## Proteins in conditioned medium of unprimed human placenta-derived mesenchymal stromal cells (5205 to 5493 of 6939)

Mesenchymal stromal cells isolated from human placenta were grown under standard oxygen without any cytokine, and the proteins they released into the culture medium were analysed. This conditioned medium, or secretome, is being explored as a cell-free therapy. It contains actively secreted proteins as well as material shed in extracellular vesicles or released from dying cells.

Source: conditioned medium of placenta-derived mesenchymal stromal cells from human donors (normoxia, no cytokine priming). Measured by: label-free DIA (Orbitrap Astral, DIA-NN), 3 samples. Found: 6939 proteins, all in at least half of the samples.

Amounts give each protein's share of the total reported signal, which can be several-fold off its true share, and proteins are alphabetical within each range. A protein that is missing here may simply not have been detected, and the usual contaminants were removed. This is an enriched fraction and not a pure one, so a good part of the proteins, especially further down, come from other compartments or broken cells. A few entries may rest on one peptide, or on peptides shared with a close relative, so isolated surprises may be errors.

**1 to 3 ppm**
  ABCD1 ATP-binding cassette sub-family D member 1 — usual location: peroxisome and mitochondrion
  ABL1 Tyrosine-protein kinase ABL1 — usual location: cytoplasm and cytoskeleton
  ABTB2 Ankyrin repeat and BTB/POZ domain-containing protein 2
  ACSF3 Malonate--CoA ligase ACSF3, mitochondrial — usual location: mitochondrion
  ADAMTSL4 ADAMTS-like protein 4 — usual location: secreted and extracellular space
  ADCY9 Adenylate cyclase type 9 — usual location: cell membrane
  AGPAT2 1-acyl-sn-glycerol-3-phosphate acyltransferase beta — usual location: endoplasmic reticulum
  ALDH6A1 Methylmalonate-semialdehyde/malonate-semialdehyde dehydrogenase [acylating], mitochondrial — usual location: mitochondrion
  ALG6 Dolichyl pyrophosphate Man9GlcNAc2 alpha-1,3-glucosyltransferase — usual location: endoplasmic reticulum
  ALG8 Dolichyl pyrophosphate Glc1Man9GlcNAc2 alpha-1,3-glucosyltransferase — usual location: endoplasmic reticulum
  ANGPT2 Angiopoietin-2 — usual location: secreted
  ANKRD50 Ankyrin repeat domain-containing protein 50 — usual location: endosome
  ARL15 ADP-ribosylation factor-like protein 15
  ATG9A Autophagy-related protein 9A — usual location: preautophagosomal structure membrane and cytoplasmic vesicle
  BAD Bcl2-associated agonist of cell death — usual location: mitochondrion and cytoplasm
  BCKDK Branched-chain alpha-ketoacid dehydrogenase kinase — usual location: mitochondrion
  C14orf119 Uncharacterized protein C14orf119 — usual location: mitochondrion
  C19orf25 UPF0449 protein C19orf25
  CA13 Carbonic anhydrase 13
  CCNK Cyclin-K — usual location: nucleus
  CDC40 Pre-mRNA-processing factor 17 — usual location: nucleus
  CDKN2C Cyclin-dependent kinase 4 inhibitor C
  CELF2 CUGBP Elav-like family member 2 — usual location: nucleus and cytoplasm
  CGAS Cyclic GMP-AMP synthase — usual location: nucleus and chromosome
  CGB1/CGB2/CGB3/… Choriogonadotropin subunit beta variant 1 — usual location: secreted
  CHCHD4 Mitochondrial intermembrane space import and assembly protein 40 — usual location: mitochondrion
  CHD1L Chromodomain-helicase-DNA-binding protein 1-like — usual location: nucleus and chromosome
  CHI3L2 Chitinase-3-like protein 2 — usual location: secreted
  CNIH3 Protein cornichon homolog 3 — usual location: postsynaptic cell membrane
  COL9A1 Collagen alpha-1(IX) chain — usual location: secreted and extracellular space
  CPSF4 Cleavage and polyadenylation specificity factor subunit 4 — usual location: nucleus
  CRADD Death domain-containing protein CRADD — usual location: cytoplasm and nucleus
  CST6 Cystatin-M — usual location: secreted
  CYTH1 Cytohesin-1 — usual location: cell membrane and cytoplasm
  DDX41 Probable ATP-dependent RNA helicase DDX41 — usual location: nucleus and cytoplasm
  DNAJA3 DnaJ homolog subfamily A member 3, mitochondrial — usual location: mitochondrion and cytoplasm
  DNAJC21 DnaJ homolog subfamily C member 21 — usual location: cytoplasm and nucleus
  ELP4 Elongator complex protein 4 — usual location: cytoplasm and nucleus
  ERCC1 DNA excision repair protein ERCC-1 — usual location: nucleus and cytoplasm
  ERMP1 Endoplasmic reticulum metallopeptidase 1 — usual location: endoplasmic reticulum
  ETV6 Transcription factor ETV6 — usual location: nucleus
  F8A1 40-kDa huntingtin-associated protein — usual location: cytoplasm and nucleus
  FBXO30 F-box only protein 30
  FKTN Ribitol-5-phosphate transferase FKTN — usual location: Golgi and cytoplasm
  FNDC3A Fibronectin type-III domain-containing protein 3A — usual location: Golgi
  FTL Ferritin light chain — usual location: cytoplasmic vesicle and autophagosome
  GEMIN7 Gem-associated protein 7 — usual location: nucleus and nucleoplasm
  GID4 Glucose-induced degradation protein 4 homolog
  GLE1 mRNA export factor GLE1 — usual location: nucleus and cytoplasm
  GMDS GDP-mannose 4,6 dehydratase
  GOLM2 Protein GOLM2 — usual location: membrane
  GOLPH3L Golgi phosphoprotein 3-like — usual location: Golgi
  GPALPP1 GPALPP motifs-containing protein 1
  GTF2H4 General transcription factor IIH subunit 4 — usual location: nucleus
  GTF3C4 General transcription factor 3C polypeptide 4 — usual location: nucleus
  HIGD1A HIG1 domain family member 1A, mitochondrial — usual location: mitochondrion
  HLA-E HLA class I histocompatibility antigen, alpha chain E — usual location: cell membrane and Golgi
  HNMT Histamine N-methyltransferase — usual location: cytoplasm
  HSPA12A Heat shock 70 kDa protein 12A — usual location: cytoplasm and nucleus
  IFT80 Intraflagellar transport protein 80 homolog — usual location: cytoplasm and cytoskeleton
  IGF1R Insulin-like growth factor 1 receptor — usual location: cell membrane
  IPO13 Importin-13 — usual location: cytoplasm and nucleus
  JAGN1 Protein jagunal homolog 1 — usual location: endoplasmic reticulum
  KIDINS220 Kinase D-interacting substrate of 220 kDa — usual location: membrane and late endosome
  LCLAT1 Lysocardiolipin acyltransferase 1 — usual location: endoplasmic reticulum
  LIG1 DNA ligase 1 — usual location: nucleus
  LRRC14 Leucine-rich repeat-containing protein 14 — usual location: cytoplasm
  LRRC20 Leucine-rich repeat-containing protein 20
  LRRC41 Leucine-rich repeat-containing protein 41
  MALT1 Mucosa-associated lymphoid tissue lymphoma translocation protein 1 — usual location: cytoplasm and perinuclear region
  MARCHF5 E3 ubiquitin-protein ligase MARCHF5 — usual location: mitochondrion and endoplasmic reticulum
  METTL3 N(6)-adenosine-methyltransferase catalytic subunit METTL3 — usual location: nucleus and cytoplasm
  MOB2 MOB kinase activator 2 — usual location: nucleus and cytoplasm
  MRPL27 Large ribosomal subunit protein bL27m — usual location: mitochondrion
  MRPL58 Large ribosomal subunit protein mL62 — usual location: mitochondrion
  MRPS10 Small ribosomal subunit protein uS10m — usual location: mitochondrion
  MTRR Methionine synthase reductase — usual location: cytoplasm
  MTX3 Metaxin-3 — usual location: mitochondrion
  MYOM1 Myomesin-1 — usual location: cytoplasm and myofibril
  NAA40 N-alpha-acetyltransferase 40 — usual location: cytoplasm and nucleus
  NAAA N-acylethanolamine-hydrolyzing acid amidase — usual location: lysosome and membrane
  NCKIPSD NCK-interacting protein with SH3 domain — usual location: nucleus
  NDST2 Bifunctional heparan sulfate N-deacetylase/N-sulfotransferase 2 — usual location: Golgi
  NDUFA7 NADH dehydrogenase [ubiquinone] 1 alpha subcomplex subunit 7 — usual location: mitochondrion
  NELFCD Negative elongation factor C/D — usual location: nucleus
  NOTCH3 Neurogenic locus notch homolog protein 3 — usual location: cell membrane and nucleus
  NXF1 Nuclear RNA export factor 1 — usual location: nucleus and nucleoplasm
  NXPE3 NXPE family member 3 — usual location: secreted
  OXA1L Mitochondrial inner membrane protein OXA1L — usual location: mitochondrion
  PAWR PRKC apoptosis WT1 regulator protein — usual location: cytoplasm and nucleus
  PCM1 Pericentriolar material 1 protein — usual location: cytoplasm and cytoskeleton
  PHF10 PHD finger protein 10 — usual location: nucleus
  PHYH Phytanoyl-CoA dioxygenase, peroxisomal — usual location: peroxisome
  PIGO GPI ethanolamine phosphate transferase 3, catalytic subunit — usual location: endoplasmic reticulum
  PLEK2 Pleckstrin-2 — usual location: cell projection and lamellipodium membrane
  PLEKHM2 Pleckstrin homology domain-containing family M member 2 — usual location: cytoplasm and lysosome
  POLR2J/POLR2J3 DNA-directed RNA polymerase II subunit RPB11-a — usual location: nucleus
  POLR3B DNA-directed RNA polymerase III subunit RPC2 — usual location: nucleus and cytoplasm
  PPIP5K2 Inositol hexakisphosphate and diphosphoinositol-pentakisphosphate kinase 2 — usual location: cytoplasm and cytosol
  PPP2R1B Serine/threonine-protein phosphatase 2A 65 kDa regulatory subunit A beta isoform
  PRAG1 Inactive tyrosine-protein kinase PRAG1 — usual location: cytoplasm and cell junction
  PSEN1 Presenilin-1 — usual location: endoplasmic reticulum and Golgi
  PTBP3 Polypyrimidine tract-binding protein 3
  PTPRM Receptor-type tyrosine-protein phosphatase mu — usual location: cell membrane
  PUS7 Pseudouridylate synthase 7 homolog — usual location: nucleus
  QTRT1 Queuine tRNA-ribosyltransferase catalytic subunit 1 — usual location: cytoplasm and mitochondrion
  RANGRF Ran guanine nucleotide release factor — usual location: nucleus and cytoplasm
  RBBP5 Retinoblastoma-binding protein 5 — usual location: nucleus
  RBM27 RNA-binding protein 27 — usual location: cytoplasm and nucleus
  RFC5 Replication factor C subunit 5 — usual location: nucleus
  RFX1 MHC class II regulatory factor RFX1 — usual location: nucleus
  RHBDF1 Inactive rhomboid protein 1 — usual location: endoplasmic reticulum and Golgi
  RIN3 Ras and Rab interactor 3 — usual location: cytoplasm and cytoplasmic vesicle
  RIOX1 Ribosomal oxygenase 1 — usual location: nucleus and nucleolus
  RNASE7 Ribonuclease 7 — usual location: secreted
  RNF149 E3 ubiquitin-protein ligase RNF149 — usual location: membrane
  RPL26L1 Ribosomal protein uL24-like
  RPL39/RPL39P5 Large ribosomal subunit protein eL39 — usual location: cytoplasm
  RPP25 Ribonuclease P protein subunit p25 — usual location: nucleus and nucleolus
  RPP40 Ribonuclease P protein subunit p40 — usual location: nucleus and nucleolus
  RPS6KB1 Ribosomal protein S6 kinase beta-1 — usual location: synapse and synaptosome
  SAMD4B Protein Smaug homolog 2 — usual location: cytoplasm and nucleus
  SCIN Scinderin — usual location: cytoplasm and cytoskeleton
  SCLY Selenocysteine lyase — usual location: cytoplasm and cytosol
  SELENOH Selenoprotein H
  SERINC1 Serine incorporator 1 — usual location: endoplasmic reticulum
  SGPP1 Sphingosine-1-phosphate phosphatase 1 — usual location: endoplasmic reticulum and cell membrane
  SHMT1 Serine hydroxymethyltransferase, cytosolic — usual location: cytoplasm
  SLC38A5 Sodium-coupled neutral amino acid transporter 5 — usual location: cell membrane
  SMARCD1 SWI/SNF-related matrix-associated actin-dependent regulator of chromatin subfamily D member 1 — usual location: nucleus
  SMG1 Serine/threonine-protein kinase SMG1 — usual location: nucleus and cytoplasm
  SOS1 Son of sevenless homolog 1
  SPECC1 Cytospin-B — usual location: nucleus and membrane
  STK38L Serine/threonine-protein kinase 38-like — usual location: cytoplasm and cytoskeleton
  SUN1 SUN domain-containing protein 1 — usual location: nucleus
  SYNJ1 Synaptojanin-1 — usual location: cytoplasm and perinuclear region
  SZRD1 SUZ RNA-binding domain-containing
  TANK TRAF family member-associated NF-kappa-B activator — usual location: cytoplasm
  TCTN3 Tectonic-3 — usual location: membrane
  TENM4 Teneurin-4 — usual location: cell membrane and cell projection
  TEX264 Testis-expressed protein 264 — usual location: endoplasmic reticulum and cytoplasmic vesicle
  TIMM10B Mitochondrial import inner membrane translocase subunit Tim10 B — usual location: mitochondrion
  TLK2 Serine/threonine-protein kinase tousled-like 2 — usual location: nucleus and nucleoplasm
  TMEM104 Transmembrane protein 104 — usual location: membrane
  TMEM59 Transmembrane protein 59 — usual location: late endosome membrane and lysosome
  TNIP1 TNFAIP3-interacting protein 1 — usual location: cytoplasm and nucleus
  TOMM7 Mitochondrial import receptor subunit TOM7 homolog — usual location: mitochondrion
  TRIM2 Tripartite motif-containing protein 2 — usual location: cytoplasm
  TRIM32 E3 ubiquitin-protein ligase TRIM32 — usual location: cytoplasm and mitochondrion
  TRIM38 E3 ubiquitin-protein ligase TRIM38 — usual location: cytoplasm
  TRRAP Transformation/transcription domain-associated protein — usual location: nucleus
  TSC22D1 TSC22 domain family protein 1 — usual location: cytoplasm and nucleus
  TTC39B Tetratricopeptide repeat protein 39B
  TTC4 Tetratricopeptide repeat protein 4 — usual location: nucleus and nucleoplasm
  USP32 Ubiquitin carboxyl-terminal hydrolase 32 — usual location: Golgi
  VANGL1 Vang-like protein 1 — usual location: cell membrane
  VWF von Willebrand factor — usual location: secreted and extracellular space
  WASF1 Actin-binding protein WASF1 — usual location: cytoplasm and cytoskeleton
  ZC3HAV1L Zinc finger CCCH-type antiviral protein 1-like
  ZSWIM8 Zinc finger SWIM domain-containing protein 8 — usual location: cytoplasm and cytosol

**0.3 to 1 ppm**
  ABCA1 Phospholipid-transporting ATPase ABCA1 — usual location: cell membrane and endosome
  ACP6 Lysophosphatidic acid phosphatase type 6 — usual location: mitochondrion
  AGAP3 Arf-GAP with GTPase, ANK repeat and PH domain-containing protein 3 — usual location: cytoplasm
  APOO MICOS complex subunit MIC26 — usual location: mitochondrion and secreted
  ARHGAP24 Rho GTPase-activating protein 24 — usual location: cytoplasm and cytoskeleton
  ARID1B AT-rich interactive domain-containing protein 1B — usual location: nucleus
  ARMC8 Armadillo repeat-containing protein 8 — usual location: nucleus and cytoplasm
  ARRB1 Beta-arrestin-1 — usual location: cytoplasm and nucleus
  ATP9A Probable phospholipid-transporting ATPase IIA — usual location: early endosome membrane and recycling endosome membrane
  BDKRB1 B1 bradykinin receptor — usual location: cell membrane
  BIN3 Bridging integrator 3 — usual location: cytoplasm and cytoskeleton
  BLTP3B Bridge-like lipid transfer protein family member 3B — usual location: cytoplasm and cytosol
  CCDC134 Coiled-coil domain-containing protein 134 — usual location: endoplasmic reticulum and secreted
  CDC26 Anaphase-promoting complex subunit CDC26 — usual location: nucleus
  CDC42EP4 Cdc42 effector protein 4 — usual location: endomembrane system and cytoplasm
  CHST7 Carbohydrate sulfotransferase 7 — usual location: Golgi
  CILP2 Cartilage intermediate layer protein 2 — usual location: secreted and extracellular space
  CSGALNACT2 Chondroitin sulfate N-acetylgalactosaminyltransferase 2 — usual location: Golgi
  CTSH Pro-cathepsin H — usual location: lysosome
  DEGS1 Sphingolipid delta(4)-desaturase DES1 — usual location: mitochondrion and endoplasmic reticulum
  DNLZ DNL-type zinc finger protein — usual location: mitochondrion
  DOCK11 Dedicator of cytokinesis protein 11
  EGFL7 Epidermal growth factor-like protein 7 — usual location: secreted and extracellular space
  EGLN1 Egl nine homolog 1 — usual location: cytoplasm and nucleus
  EIF2D Eukaryotic translation initiation factor 2D — usual location: cytoplasm
  FAM3A Protein FAM3A — usual location: secreted
  FBXO38 F-box only protein 38 — usual location: cytoplasm and cytosol
  GAL3ST4 Galactose-3-O-sulfotransferase 4 — usual location: Golgi
  GCA Grancalcin — usual location: cytoplasm and cytoplasmic granule membrane
  GINS3 DNA replication complex GINS protein PSF3 — usual location: nucleus and chromosome
  GNA12 Guanine nucleotide-binding protein subunit alpha-12 — usual location: cell membrane and lateral cell membrane
  GPT2 Alanine aminotransferase 2
  GTF2H1 General transcription factor IIH subunit 1 — usual location: nucleus
  HAUS6 HAUS augmin-like complex subunit 6 — usual location: cytoplasm and cytoskeleton
  HINT3 Adenosine 5'-monophosphoramidase HINT3 — usual location: cytoplasm and nucleus
  IBTK Inhibitor of Bruton tyrosine kinase — usual location: cytoplasm and membrane
  IFIT2 Interferon-induced protein with tetratricopeptide repeats 2 — usual location: cytoplasm and endoplasmic reticulum
  IL10RB Interleukin-10 receptor subunit beta — usual location: membrane
  IL13RA2 Interleukin-13 receptor subunit alpha-2 — usual location: cell membrane
  IRF2 Interferon regulatory factor 2 — usual location: nucleus
  KATNB1 Katanin p80 WD40 repeat-containing subunit B1 — usual location: cytoplasm and cytoskeleton
  KIAA2013 Uncharacterized protein KIAA2013 — usual location: membrane
  KLHL42 Kelch-like protein 42 — usual location: cytoplasm and cytoskeleton
  KRTDAP Keratinocyte differentiation-associated protein — usual location: secreted
  LEMD3 Inner nuclear membrane protein Man1 — usual location: nucleus
  LUC7L Putative RNA-binding protein Luc7-like 1
  MAD1L1 Mitotic spindle assembly checkpoint protein MAD1 — usual location: nucleus and chromosome
  MAOA Amine oxidase [flavin-containing] A — usual location: mitochondrion
  MAP3K4 Mitogen-activated protein kinase kinase kinase 4 — usual location: cytoplasm and perinuclear region
  MAP3K7 Mitogen-activated protein kinase kinase kinase 7 — usual location: cytoplasm and cell membrane
  MAPK1IP1L MAPK-interacting and spindle-stabilizing protein-like
  MED20 Mediator of RNA polymerase II transcription subunit 20 — usual location: nucleus
  MED23 Mediator of RNA polymerase II transcription subunit 23 — usual location: nucleus
  MEIS2 Homeobox protein Meis2 — usual location: nucleus and cytoplasm
  METTL9 Protein-L-histidine N-pros-methyltransferase — usual location: endoplasmic reticulum and mitochondrion
  MFSD1 Lysosomal dipeptide transporter MFSD1 — usual location: lysosome
  MID1 E3 ubiquitin-protein ligase Midline-1 — usual location: cytoplasm and cytoskeleton
  MKRN2 E3 ubiquitin-protein ligase makorin-2 — usual location: cytoplasm and nucleus
  MMRN1 Multimerin-1 — usual location: secreted
  MRPL10 Large ribosomal subunit protein uL10m — usual location: mitochondrion
  MRPL17 Large ribosomal subunit protein bL17m — usual location: mitochondrion
  MTM1 Myotubularin — usual location: cytoplasm and cell membrane
  NFYB Nuclear transcription factor Y subunit beta — usual location: nucleus
  NOTCH1 Neurogenic locus notch homolog protein 1 — usual location: cell membrane and late endosome membrane
  NPHP3 Nephrocystin-3 — usual location: cell projection and cilium
  NSMAF Protein FAN
  PDZD8 PDZ domain-containing protein 8 — usual location: endoplasmic reticulum
  PHLDA3 Pleckstrin homology-like domain family A member 3 — usual location: cytoplasm and membrane
  PIGU GPI-anchor transamidase component PIGU — usual location: endoplasmic reticulum
  PLD2 Phospholipase D2 — usual location: cell membrane
  PMF1 Polyamine-modulated factor 1 — usual location: nucleus and chromosome
  POLR3C DNA-directed RNA polymerase III subunit RPC3 — usual location: nucleus
  PPFIA1 Liprin-alpha-1 — usual location: cytoplasm and cell cortex
  PRICKLE2 Prickle-like protein 2 — usual location: nucleus
  PRKACB cAMP-dependent protein kinase catalytic subunit beta — usual location: cytoplasm and cell membrane
  PRPF38A Pre-mRNA-splicing factor 38A — usual location: nucleus
  PYROXD1 Pyridine nucleotide-disulfide oxidoreductase domain-containing protein 1 — usual location: nucleus and cytoplasm
  RAB4B Ras-related protein Rab-4B — usual location: cell membrane and early endosome membrane
  RB1 Retinoblastoma-associated protein — usual location: nucleus and cytoplasm
  RBBP6 E3 ubiquitin-protein ligase RBBP6 — usual location: nucleus and nucleolus
  RBCK1 RanBP-type and C3HC4-type zinc finger-containing protein 1
  RBM15 RNA-binding protein 15 — usual location: nucleus and nucleoplasm
  RBM38 RNA-binding protein 38 — usual location: cytoplasm and cytosol
  RBM45 RNA-binding protein 45 — usual location: cytoplasm and nucleus
  RBMS1 RNA-binding motif, single-stranded-interacting protein 1 — usual location: nucleus
  RHBDD2 Rhomboid domain-containing protein 2 — usual location: Golgi
  RHOT1 Mitochondrial Rho GTPase 1 — usual location: mitochondrion
  RIC1 Guanine nucleotide exchange factor subunit RIC1 — usual location: cytoplasm and cytosol
  RIOK3 Serine/threonine-protein kinase RIO3 — usual location: cytoplasm
  RNASEH2C Ribonuclease H2 subunit C — usual location: nucleus
  RPAP1 RNA polymerase II-associated protein 1 — usual location: nucleus
  RPF1 Ribosome production factor 1 — usual location: nucleus and nucleolus
  RRP7A Ribosomal RNA-processing protein 7 homolog A — usual location: nucleus and nucleolus
  RSF1 Remodeling and spacing factor 1 — usual location: nucleus
  RXRB Retinoic acid receptor RXR-beta — usual location: nucleus and cytoplasm
  SARM1 NAD(+) hydrolase SARM1 — usual location: cytoplasm and cell projection
  SDAD1 Protein SDA1 homolog — usual location: nucleus and nucleolus
  SERPINB5 Serpin B5 — usual location: secreted and extracellular space
  SGF29 SAGA-associated factor 29 — usual location: nucleus
  SLC15A4 Solute carrier family 15 member 4 — usual location: lysosome and endosome membrane
  SLC17A5 Sialin — usual location: basolateral cell membrane and cytoplasmic vesicle
  SLC1A1 Excitatory amino acid transporter 3 — usual location: cell membrane and apical cell membrane
  SLC29A1 Equilibrative nucleoside transporter 1 — usual location: basolateral cell membrane and apical cell membrane
  SLC30A9 Proton-coupled zinc antiporter SLC30A9, mitochondrial — usual location: mitochondrion and nucleus
  SSNA1 Microtubule nucleation factor SSNA1 — usual location: nucleus and cytoplasm
  SSU72 RNA polymerase II subunit A C-terminal domain phosphatase SSU72 — usual location: nucleus and cytoplasm
  TBC1D2B TBC1 domain family member 2B — usual location: early endosome
  TGFBRAP1 Transforming growth factor-beta receptor-associated protein 1 — usual location: cytoplasm and early endosome
  TIMM21 Mitochondrial import inner membrane translocase subunit Tim21 — usual location: mitochondrion
  TMEM201 Transmembrane protein 201 — usual location: nucleus and cytoplasm
  TMEM47 Transmembrane protein 47 — usual location: membrane and cell junction
  TMEM63A Mechanosensitive cation channel TMEM63A — usual location: lysosome and early endosome membrane
  TMUB1 Transmembrane and ubiquitin-like domain-containing protein 1 — usual location: membrane and postsynaptic cell membrane
  TNFSF12 Tumor necrosis factor ligand superfamily member 12 — usual location: cell membrane and secreted
  TP53BP2 Apoptosis-stimulating of p53 protein 2 — usual location: cytoplasm and perinuclear region
  TSEN15 tRNA-splicing endonuclease subunit Sen15 — usual location: nucleus and nucleolus
  TSSC4 U5 small nuclear ribonucleoprotein TSSC4 — usual location: nucleus and cytoplasm
  UCKL1 Uridine-cytidine kinase-like 1 — usual location: cytoplasm and nucleus
  UTP18 U3 small nucleolar RNA-associated protein 18 homolog — usual location: nucleus and nucleolus
  UXT Protein UXT — usual location: cytoplasm and nucleus
  VMA12 Vacuolar ATPase assembly protein VMA12 — usual location: cytoplasmic vesicle and copi-coated vesicle membrane
  VMA22 Vacuolar ATPase assembly protein VMA22 — usual location: endosome and lysosome
  VPS52 Vacuolar protein sorting-associated protein 52 homolog — usual location: Golgi and endosome membrane
  VRK2 Serine/threonine-protein kinase VRK2 — usual location: cytoplasm and endoplasmic reticulum
  WDR4 tRNA (guanine-N(7)-)-methyltransferase non-catalytic subunit WDR4 — usual location: nucleus and chromosome
  WDR59 GATOR2 complex protein WDR59 — usual location: lysosome
  WIPI1 WD repeat domain phosphoinositide-interacting protein 1 — usual location: Golgi and endosome
  ZBTB7A Zinc finger and BTB domain-containing protein 7A — usual location: nucleus
  ZMYND8 MYND-type zinc finger-containing chromatin reader ZMYND8 — usual location: nucleus and chromosome